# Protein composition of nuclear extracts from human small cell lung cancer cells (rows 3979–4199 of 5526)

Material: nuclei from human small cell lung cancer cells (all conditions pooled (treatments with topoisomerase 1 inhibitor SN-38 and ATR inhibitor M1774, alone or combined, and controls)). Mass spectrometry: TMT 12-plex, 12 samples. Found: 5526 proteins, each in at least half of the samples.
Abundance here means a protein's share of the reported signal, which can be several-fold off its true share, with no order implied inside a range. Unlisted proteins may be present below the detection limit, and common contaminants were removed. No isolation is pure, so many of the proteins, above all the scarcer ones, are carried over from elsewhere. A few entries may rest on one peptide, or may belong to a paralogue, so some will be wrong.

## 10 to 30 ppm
- ADGRL3 — usual location: cell membrane and postsynaptic cell membrane
- ADNP2 — usual location: nucleus
- ADSL
- AGTRAP — usual location: endoplasmic reticulum and Golgi
- AKAP11 — usual location: cytoplasm and cytoskeleton
- ANAPC5 — usual location: nucleus and cytoplasm
- ANKLE2 — usual location: endoplasmic reticulum
- ANO8 — usual location: cell membrane
- APEH — usual location: cytoplasm
- APIP — usual location: cytoplasm
- ARFIP2 — usual location: Golgi
- ARHGEF12 — usual location: cytoplasm and membrane
- ARHGEF7 — usual location: cell junction and focal adhesion
- ARMC8 — usual location: nucleus and cytoplasm
- ARRB2 — usual location: cytoplasm and nucleus
- ARVCF — usual location: cell junction and adherens junction
- ATF1 — usual location: nucleus
- BCR — usual location: postsynaptic density and cell projection
- BECN1 — usual location: cytoplasm and Golgi
- BID — usual location: cytoplasm and mitochondrion
- BPNT1
- BPNT2 — usual location: Golgi
- BRK1 — usual location: cytoplasm and cytoskeleton
- BUD13 — usual location: nucleus
- BUD23 — usual location: nucleus and nucleoplasm
- C14orf93 — usual location: secreted
- C1orf174 — usual location: nucleus
- C3orf38
- CACNA1C — usual location: cell membrane and sarcolemma
- CACNB3 — usual location: cytoplasm
- CACTIN — usual location: nucleus and cytoplasm
- CAMK4 — usual location: cytoplasm and nucleus
- CAND2 — usual location: nucleus
- CCDC93 — usual location: early endosome
- CDKAL1 — usual location: endoplasmic reticulum
- CDKN1B — usual location: nucleus and cytoplasm
- CENPM — usual location: nucleus and cytoplasm
- CHCHD5 — usual location: mitochondrion
- CKAP2L — usual location: cytoplasm and cytoskeleton
- CMIP — usual location: nucleus and cytoplasm
- CNST — usual location: cell membrane and Golgi
- COA6 — usual location: mitochondrion
- COCH — usual location: secreted and extracellular space
- COG3 — usual location: Golgi
- COMMD1 — usual location: nucleus and cytoplasm
- COPS5 — usual location: cytoplasm and cytosol
- COPS6 — usual location: nucleus and cytoplasm
- COX7B — usual location: mitochondrion
- CTNNAL1 — usual location: cytoplasm and cytoskeleton
- DAD1 — usual location: endoplasmic reticulum
- DCTN5 — usual location: cytoplasm and cytoskeleton
- DDX31 — usual location: nucleus and nucleolus
- DENND2D — usual location: cytoplasm
- DENND6A — usual location: recycling endosome and cytoplasm
- DERA — usual location: cytoplasm and cytoplasmic granule
- DGKE — usual location: membrane and cytoplasm
- DHODH — usual location: mitochondrion
- DIRAS2 — usual location: cell membrane
- DLGAP4 — usual location: membrane
- DMXL1
- DOHH
- DPH2
- DYNC2I2 — usual location: cytoplasm and cytoskeleton
- E2F3 — usual location: nucleus
- EEF1E1 — usual location: cytoplasm and cytosol
- EIF2B4 — usual location: cytoplasm and cytosol
- ELAPOR1 — usual location: cell membrane and late endosome membrane
- EMC10 — usual location: endoplasmic reticulum and secreted
- EMC4 — usual location: endoplasmic reticulum
- EML3 — usual location: cytoplasm and cytoskeleton
- EPC1 — usual location: nucleus and cytoplasm
- ERCC4 — usual location: nucleus and chromosome
- FAM184B
- FBXL12
- FBXO21
- FKBP15 — usual location: cytoplasm and cell projection
- FNBP1 — usual location: cytoplasm and cytoskeleton
- GAA — usual location: lysosome
- GCA — usual location: cytoplasm and cytoplasmic granule membrane
- GCHFR — usual location: nucleus and cytoplasm
- GEMIN2 — usual location: nucleus and gem
- GFUS
- GIPC2 — usual location: cytoplasm
- GNL2 — usual location: nucleus and nucleolus
- GNPAT — usual location: peroxisome
- GPALPP1
- GPR107 — usual location: cell membrane and Golgi
- GTF2A1 — usual location: nucleus
- GTPBP2
- HAUS8 — usual location: cytoplasm and cytoskeleton
- HEATR5B — usual location: cytoplasm and perinuclear region
- HECTD1
- HELZ — usual location: nucleus
- HRH2 — usual location: cell membrane
- ID2 — usual location: cytoplasm and nucleus
- IFI30 — usual location: secreted and lysosome
- IFT74 — usual location: cell projection and cilium
- IGSF3 — usual location: membrane
- IREB2 — usual location: cytoplasm
- KBTBD8 — usual location: cytoplasm and cytoskeleton
- KCTD10 — usual location: nucleus
- LANCL2 — usual location: nucleus and cytoplasm
- LCOR — usual location: nucleus
- LINC00479
- LSR — usual location: cell membrane and cell junction
- LYN — usual location: cell membrane and nucleus
- LZTFL1 — usual location: cytoplasm
- MAD2L1BP — usual location: nucleus and cytoplasm
- MAD2L2 — usual location: nucleus and cytoplasm
- MAPK8IP1 — usual location: cytoplasm and perinuclear region
- MBLAC2 — usual location: endoplasmic reticulum and cell membrane
- MBOAT7 — usual location: endoplasmic reticulum
- MCAM — usual location: membrane
- MED20 — usual location: nucleus
- MED25 — usual location: nucleus
- MEF2C — usual location: nucleus and cytoplasm
- METTL15 — usual location: mitochondrion
- MFF — usual location: mitochondrion and peroxisome
- MFSD10 — usual location: nucleus and cell membrane
- MID1 — usual location: cytoplasm and cytoskeleton
- MLLT3 — usual location: nucleus and chromosome
- MLLT6 — usual location: nucleus
- MOCS2 — usual location: cytoplasm and cytosol
- MRM3 — usual location: mitochondrion
- MRPL30 — usual location: mitochondrion
- MTMR9 — usual location: cytoplasm and cell projection
- MTOR — usual location: lysosome and endoplasmic reticulum
- MXRA7 — usual location: membrane
- NAGLU — usual location: lysosome
- NCK2 — usual location: cytoplasm and endoplasmic reticulum
- NCKIPSD — usual location: nucleus
- NDUFAF1 — usual location: mitochondrion
- NDUFV3 — usual location: mitochondrion
- NTPCR
- NUDT1 — usual location: cytoplasm and cytosol
- NUFIP2 — usual location: nucleus and cytoplasm
- OGFOD1 — usual location: cytoplasm and nucleus
- ONECUT2 — usual location: nucleus
- OVCA2
- PAGE2
- PAPOLA — usual location: cytoplasm and nucleus
- PAXIP1 — usual location: nucleus and chromosome
- PCLAF — usual location: nucleus and cytoplasm
- PDE4DIP — usual location: Golgi and cytoplasm
- PEX1 — usual location: cytoplasm and cytosol
- PGPEP1 — usual location: cytoplasm
- PHF20L1 — usual location: nucleus
- PIK3CA
- PITHD1 — usual location: cytoplasm
- PITPNM1 — usual location: cytoplasm and Golgi
- PKP4 — usual location: cell junction and desmosome
- POLE4 — usual location: nucleus
- POLM — usual location: nucleus
- POLR1D — usual location: nucleus and nucleolus
- PPIL2 — usual location: nucleus
- PPP1R7 — usual location: nucleus
- PPT1 — usual location: lysosome and secreted
- PRR36
- PRTFDC1
- PSME2
- PWP1 — usual location: nucleus and nucleolus
- RAB30 — usual location: membrane and Golgi
- RAB6C — usual location: nucleus and cytoplasm
- RBM15B — usual location: nucleus and nucleoplasm
- RECQL5 — usual location: nucleus and nucleoplasm
- RHOB — usual location: late endosome membrane and cell membrane
- RHOC — usual location: cell membrane and cleavage furrow
- RINT1 — usual location: cytoplasm and endoplasmic reticulum
- RNASET2 — usual location: secreted and lysosome
- RPAP3
- RUNDC3A
- SAC3D1 — usual location: cytoplasm and cytoskeleton
- SCO1 — usual location: mitochondrion
- SCYL2 — usual location: cytoplasmic vesicle and clathrin-coated vesicle
- SELENOS — usual location: endoplasmic reticulum and cytoplasm
- SEPHS2
- SERF2
- SEZ6 — usual location: cell membrane
- SKIC2 — usual location: nucleus and cytoplasm
- SLC16A3 — usual location: cell membrane and basolateral cell membrane
- SLC25A20 — usual location: mitochondrion
- SLX4IP
- SMIM20 — usual location: mitochondrion and secreted
- SNAPIN — usual location: membrane and cytoplasm
- SNX9 — usual location: cytoplasmic vesicle membrane and cell membrane
- SPG21 — usual location: cytoplasm and cytosol
- STX12 — usual location: endosome membrane and Golgi
- STX8 — usual location: membrane
- SUV39H2 — usual location: nucleus and chromosome
- SVOP — usual location: cytoplasmic vesicle and secretory vesicle
- SYNGR2 — usual location: cytoplasmic vesicle membrane and cytoplasmic vesicle
- TAF9 — usual location: nucleus
- TEDC2 — usual location: cell projection and cilium
- TENM1 — usual location: cell membrane and nucleus
- TIAL1 — usual location: nucleus and cytoplasm
- TIMM10B — usual location: mitochondrion
- TIMM29 — usual location: mitochondrion
- TMCO3 — usual location: membrane
- TMEM41A — usual location: membrane
- TOPAZ1 — usual location: cytoplasm and cytosol
- TOPORS — usual location: nucleus and pml body
- TOR1AIP2 — usual location: endoplasmic reticulum and nucleus
- TRIM27 — usual location: nucleus and cytoplasm
- TRIM39 — usual location: cytoplasm and cytosol
- TRMT61B — usual location: mitochondrion
- TRNT1 — usual location: mitochondrion and cytoplasm
- TTC5 — usual location: nucleus and cytoplasm
- TTI1 — usual location: cytoplasm
- UBE2A — usual location: late endosome and lysosome
- UBN1 — usual location: nucleus and nucleoplasm
- USP30 — usual location: mitochondrion
- VCL — usual location: cell membrane and cell junction
- VKORC1L1 — usual location: endoplasmic reticulum
- ZBTB7B — usual location: nucleus
- ZC2HC1A
- ZDHHC13 — usual location: Golgi and cytoplasmic vesicle membrane
- ZFX — usual location: nucleus
- ZHX1 — usual location: nucleus
- ZNF451 — usual location: nucleus and pml body
- ZNF574 — usual location: nucleus
- ZNF831